## Arabidopsis thaliana At4g33820 Endo-1,4-beta-xylanase 5-like

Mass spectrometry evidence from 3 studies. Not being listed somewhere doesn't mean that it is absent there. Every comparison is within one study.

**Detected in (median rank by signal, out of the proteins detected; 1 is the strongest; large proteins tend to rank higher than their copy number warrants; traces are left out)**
• seed [no. 990 of 7800 (1 study)]
• dry seed [no. 820 of 2800 (1 study)]

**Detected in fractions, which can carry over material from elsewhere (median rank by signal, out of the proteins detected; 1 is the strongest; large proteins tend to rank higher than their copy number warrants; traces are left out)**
• seed, monosomes [no. 880 of 6300 (1 study)]
• seed, polysomes [no. 980 of 5300 (1 study)]

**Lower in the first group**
• imbibed (48 h) vs after-ripened seeds, monosomal fraction — seeds of Arabidopsis thaliana accession Col-0 — 28x (n=3)
• imbibed (48 h) vs freshly harvested seeds, polysomal fraction — seeds of Arabidopsis thaliana accession Col-0 — 5.6x (n=3)